## Apis mellifera 409890, Peptidyl-prolyl cis-trans isomerase [A0A7M7R6M6]

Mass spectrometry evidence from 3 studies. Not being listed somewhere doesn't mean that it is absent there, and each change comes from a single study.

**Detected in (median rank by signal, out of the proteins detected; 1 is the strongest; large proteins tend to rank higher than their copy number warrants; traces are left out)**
- sperm  #94 of 3400 (1 study)
- whole body  #190 of 1700 (1 study)
- venom  #140 of 450 (1 study)